Title: xpo-3 (EXPOrtin (Nuclear export receptor)), Caenorhabditis elegans

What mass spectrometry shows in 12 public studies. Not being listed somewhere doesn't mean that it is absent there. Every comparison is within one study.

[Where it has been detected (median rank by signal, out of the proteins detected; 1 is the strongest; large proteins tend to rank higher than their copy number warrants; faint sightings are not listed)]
larva [#1300 of 3300 (1 study)]
embryo [#1200 of 1900 (1 study)]
whole body [#2100 of 5100 (2 studies, 1900 to 2300)]
dauer larva [#1800 of 3100 (1 study)]
young adult [#2300 of 5200 (2 studies, 2200 to 2400)]
whole animal [#2500 of 5000 (3 studies, 2200 to 2600)]
whole organism [#2600 of 4900 (2 studies, 2300 to 2800)]

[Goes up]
added Sip1 vs no added chaperone [insoluble fraction of lysate from non-synchronized hsp-17 deletion Caenorhabditis elegans heated at 37 °C]: 2.3x (n=4)

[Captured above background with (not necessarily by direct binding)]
Sip1 pull-down vs pre-immune serum control, at 20 °C [antiserum co-immunoprecipitations from lysate of mixed-stage Caenorhabditis elegans worms]: quantified only in Sip1 20 °C (n=3)
Hsp16.2 pull-down vs pre-immune serum control, at 20 °C [antiserum co-immunoprecipitations from lysate of mixed-stage Caenorhabditis elegans worms]: quantified only in Hsp16.2 20 °C (n=3)